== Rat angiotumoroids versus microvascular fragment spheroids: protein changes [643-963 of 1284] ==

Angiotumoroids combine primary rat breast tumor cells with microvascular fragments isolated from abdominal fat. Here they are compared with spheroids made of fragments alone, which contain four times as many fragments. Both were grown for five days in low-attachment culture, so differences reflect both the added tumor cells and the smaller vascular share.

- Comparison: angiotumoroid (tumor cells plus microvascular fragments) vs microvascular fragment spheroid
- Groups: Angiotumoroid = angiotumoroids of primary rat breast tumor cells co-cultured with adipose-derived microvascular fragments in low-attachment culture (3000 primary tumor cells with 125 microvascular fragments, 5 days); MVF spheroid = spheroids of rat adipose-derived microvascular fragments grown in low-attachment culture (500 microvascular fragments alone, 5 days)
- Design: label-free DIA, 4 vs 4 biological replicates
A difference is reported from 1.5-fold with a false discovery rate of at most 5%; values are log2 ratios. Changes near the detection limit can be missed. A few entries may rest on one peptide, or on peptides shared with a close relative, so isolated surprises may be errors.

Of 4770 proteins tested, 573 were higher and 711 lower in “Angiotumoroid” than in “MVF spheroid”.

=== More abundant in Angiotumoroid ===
gene_name,log2_ratio,same_direction_in
Gde1,+0.9,4/4
Ube2l6,+0.9,4/4
Gstm1,+0.9,4/4
Hspa5,+0.9,4/4
Sh3kbp1,+0.9,4/4
Psph,+0.9,4/4
Map1lc3a,+0.9,4/4
Rab43,+0.9,4/4
Ranbp1,+0.9,4/4
Trmt10c,+0.9,4/4
Far1,+0.9,4/4
Mcu,+0.9,4/4
Pomp,+0.9,4/4
Ahcyl1,+0.9,4/4
C1galt1,+0.9,4/4
Mfsd1,+0.9,4/4
Setd7,+0.9,4/4
Gpd2,+0.9,4/4
Hsd17b12,+0.9,4/4
Msn,+0.9,4/4
Prkcd,+0.8,4/4
Mtres1,+0.8,4/4
Sdf2l1,+0.8,4/4
Spry4,+0.8,4/4
Mthfs,+0.8,4/4
Tmco1,+0.8,4/4
Uqcc2,+0.8,4/4
Lrrc59,+0.8,4/4
Rida,+0.8,4/4
Bnip2,+0.8,4/4
Zfp330,+0.8,4/4
Sfxn1,+0.8,4/4
Map3k20,+0.8,4/4
Cs,+0.8,4/4
Mtdh,+0.8,4/4
Gpx7,+0.8,4/4
Hmgcs1,+0.8,4/4
Glmp,+0.8,4/4
Hspd1,+0.8,4/4
Vwa8,+0.8,4/4
Cep170,+0.8,4/4
Serpine2,+0.8,4/4
Slc66a3,+0.8,4/4
Idi1,+0.8,4/4
Srxn1,+0.8,4/4
Sccpdh,+0.8,4/4
Nqo1,+0.8,4/4
Ckap4,+0.8,4/4
Serinc1,+0.8,4/4
Slc25a12,+0.8,4/4
Tomm34,+0.8,4/4
Tfam,+0.8,4/4
Surf1,+0.8,4/4
Emb,+0.8,4/4
Rab11fip1,+0.8,4/4
Sptlc1,+0.8,4/4
Mmp3,+0.8,4/4
Gfm1,+0.8,4/4
Selenok,+0.8,4/4
Crlf3,+0.8,4/4
Sh3glb2,+0.8,4/4
Gale,+0.8,4/4
Eif1a,+0.8,4/4
Slc3a2,+0.8,4/4
Fchsd1,+0.8,4/4
Micu1,+0.8,4/4
Eif2s2,+0.8,4/4
Mrpl12,+0.8,4/4
Sdf2,+0.8,4/4
Psmb8,+0.8,4/4
Ndufaf7,+0.8,4/4
Tmem87a,+0.8,4/4
Ddx39a,+0.8,4/4
Pik3cb,+0.8,4/4
Tlr2,+0.8,4/4
Ttf2,+0.8,4/4
Sra1,+0.8,4/4
ENSRNOG00000065195,+0.8,4/4
Hsd17b10,+0.8,4/4
Nampt,+0.8,4/4
Srd5a3,+0.8,4/4
Klhdc4,+0.8,4/4
Dtd1,+0.8,4/4
Ufm1,+0.8,4/4
Emc6,+0.8,4/4
Aacs,+0.8,4/4
Ctps2,+0.8,4/4
Tmx1,+0.8,4/4
Eif2s3,+0.8,4/4
Atp1b3,+0.8,4/4
Tapt1,+0.8,4/4
Timm44,+0.8,4/4
Ormdl3,+0.8,4/4
Ogfr,+0.8,4/4
Dpm1,+0.8,4/4
Rexo2,+0.8,4/4
Ubac2,+0.8,4/4
Pacc1,+0.8,4/4
Pdk1,+0.8,4/4
Galm,+0.8,4/4
Rps6ka3,+0.8,4/4
Eif2s1,+0.8,4/4
Ociad2,+0.8,4/4
Kars1,+0.8,4/4
Gsn,+0.8,4/4
Micu2,+0.8,4/4
Eef1d,+0.8,4/4
Lif,+0.8,4/4
Sec61a2,+0.8,4/4
Atp6v0a1,+0.8,4/4
Ociad1,+0.7,4/4
Lyrm7,+0.7,4/4
Elovl1,+0.7,4/4
Dlst,+0.7,4/4
Ehd4,+0.7,4/4
Map1lc3b,+0.7,4/4
Dhrs7b,+0.7,4/4
Timm10,+0.7,4/4
Cd63,+0.7,4/4
L2hgdh,+0.7,4/4
Tap2,+0.7,4/4
Rab1A,+0.7,4/4
Npl,+0.7,4/4
Serpinb2,+0.7,4/4
Impa1,+0.7,4/4
Ppid,+0.7,4/4
Pnpla6,+0.7,4/4
Jmjd6,+0.7,4/4
Mospd2,+0.7,4/4
Tmem245,+0.7,4/4
Nudt9,+0.7,4/4
Timm8a,+0.7,4/4
Nars1,+0.7,4/4
AC139642.2,+0.7,4/4
Slc38a2,+0.7,4/4
Lhpp,+0.7,3/3
Csnk2a2,+0.7,4/4
Xpnpep3,+0.7,4/4
Mars1,+0.7,4/4
Atp1a1,+0.7,4/4
Sec22b,+0.7,4/4
Lonp2,+0.7,4/4
Ak1,+0.7,4/4
Cul4b,+0.7,4/4
Pdia4,+0.7,4/4
Mrpl20,+0.7,3/3
Nucks1,+0.7,4/4
Prkca,+0.7,4/4
Opa3,+0.7,4/4
Clpb,+0.7,4/4
Ipo5,+0.7,4/4
Pcp4,+0.7,4/4
Fdx2,+0.7,4/4
Plgrkt,+0.7,4/4
Mlkl,+0.7,4/4
Tbca,+0.7,4/4
Afg3l1,+0.7,4/4
Aimp1,+0.7,4/4
Emc2,+0.7,4/4
Fbxo3,+0.7,4/4
Pgam5,+0.7,4/4

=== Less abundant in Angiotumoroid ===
gene,log2_ratio,same_direction_in
Axl,-1.1,2/2
Afap1,-1.1,2/2
Papss2,-1.1,4/4
Vps13c,-1.1,4/4
Plekha5,-1.1,4/4
Rbpms,-1.1,4/4
Mme,-1.1,4/4
Pcna,-1.1,4/4
Rela,-1.1,4/4
Pml,-1.1,2/2
Sncg,-1.1,4/4
Tor3a,-1.1,2/2
Fnbp1,-1.1,4/4
Acads,-1.1,4/4
Prrx1,-1.1,4/4
Ckb,-1.1,4/4
Asrgl1,-1.1,3/3
Lima1,-1.1,4/4
Urod,-1.1,4/4
Fam168b,-1.1,2/2
Fkbp11,-1.1,4/4
Fam234a,-1.1,4/4
Cdkn1b,-1.1,4/4
Bach1,-1.1,4/4
Ehd2,-1.1,4/4
Ppt1,-1.1,4/4
Plscr3,-1.1,4/4
Add1,-1.1,4/4
H1-1,-1.1,4/4
Mt-nd3,-1.1,2/2
Cd68,-1.1,4/4
Cd47,-1.1,4/4
Parva,-1.1,4/4
Acad11,-1.1,4/4
Ndufs3,-1.1,4/4
Sptan1,-1.1,4/4
Slc29a3,-1.1,4/4
Thbs1,-1.1,4/4
Add3,-1.1,4/4
Chchd7,-1.1,4/4
Irf3,-1.1,4/4
Rcn3,-1.1,4/4
AABR07008608.1,-1.0,4/4
Ndufb5,-1.0,4/4
Glb1,-1.0,4/4
Xrcc1,-1.0,4/4
Pnkp,-1.0,4/4
Tmem168,-1.0,4/4
Npm3,-1.0,4/4
Itgb5,-1.0,4/4
Ndufa8,-1.0,4/4
Fam168a,-1.0,2/2
Dhrs9,-1.0,3/3
Gstm2,-1.0,4/4
Pgghg,-1.0,4/4
Col6a1,-1.0,4/4
Celf2,-1.0,4/4
Fgf2,-1.0,4/4
Htra1,-1.0,4/4
Gbp7,-1.0,4/4
Cxcl16,-1.0,2/2
Pdxk,-1.0,4/4
Pnpo,-1.0,4/4
Dchs1,-1.0,4/4
Mpst,-1.0,4/4
Dapk1,-1.0,2/2
Galnt2,-1.0,4/4
Mrc2,-1.0,4/4
Ifi30,-1.0,4/4
Spp2,-1.0,4/4
Inmt,-1.0,4/4
Farp1,-1.0,4/4
Uggt1,-1.0,4/4
Jmjd7,-1.0,4/4
Plxnb2,-1.0,4/4
Stk3,-1.0,4/4
Kti12,-1.0,3/3
Pyroxd2,-1.0,4/4
Acaa2,-1.0,4/4
D2hgdh,-1.0,4/4
Casp8,-1.0,4/4
Gpd1l1,-1.0,4/4
Rnaset2,-1.0,4/4
Fah,-1.0,4/4
Ndufaf2,-1.0,3/3
Enpp2,-1.0,4/4
Gtpbp1,-1.0,4/4
Pabpn1,-1.0,4/4
L3hypdh,-1.0,3/3
Ppt2,-1.0,4/4
Ttc39b,-1.0,4/4
Cpne8,-1.0,3/3
Cox4i2,-1.0,4/4
Anapc1,-0.9,4/4
Ctsa,-0.9,4/4
Ndufs7,-0.9,4/4
Hexa,-0.9,4/4
Ctsz,-0.9,4/4
Ugt1a6,-0.9,4/4
Naprt,-0.9,2/2
Tlr3,-0.9,3/3
Pld1,-0.9,4/4
Cd81,-0.9,4/4
Ece1,-0.9,4/4
Klc4,-0.9,4/4
S1pr2,-0.9,3/3
Psap,-0.9,4/4
Ccar2,-0.9,4/4
Tbc1d22a,-0.9,4/4
Lamc1,-0.9,4/4
Nfkb1,-0.9,4/4
Lmf2,-0.9,4/4
Rbm4b,-0.9,3/3
Nherf1,-0.9,4/4
Gsdmd,-0.9,4/4
Cd86,-0.9,2/2
Fuca1,-0.9,4/4
Cisd2,-0.9,4/4
Ppp2r5a,-0.9,2/2
Psmb10,-0.9,4/4
Rbp1,-0.9,4/4
Rnf13,-0.9,3/3
Gna14,-0.9,4/4
Slc39a14,-0.9,2/2
Mrgprf,-0.9,4/4
Cd9,-0.9,4/4
Gtf2a1,-0.9,4/4
Neu1,-0.9,4/4
Mmp2,-0.9,4/4
Akap1,-0.9,4/4
Parp12,-0.9,3/3
Irf2bpl,-0.9,4/4
Hnrnpa0,-0.9,4/4
Ppfibp1,-0.9,4/4
Bgn,-0.9,4/4
Slc27a1,-0.9,4/4
Epdr1,-0.9,4/4
Slc16a3,-0.9,4/4
Slc1a3,-0.9,4/4
Lgmn,-0.9,4/4
Antxr1,-0.9,4/4
Cr1l,-0.9,4/4
F10,-0.8,3/3
Exosc8,-0.8,4/4
Myo1b,-0.8,4/4
Pdlim5,-0.8,4/4
Abcg3l3,-0.8,4/4
Scly,-0.8,3/3
Pip4k2a,-0.8,4/4
Anapc5,-0.8,3/3
Emd,-0.8,4/4
Nadk,-0.8,3/3
Myo1c,-0.8,4/4
Gfpt2,-0.8,4/4
Cherp,-0.8,2/2
Ndufs2,-0.8,4/4
Mydgf,-0.8,4/4
Snx17,-0.8,4/4
Ripk1,-0.8,3/3
Selenom,-0.8,2/2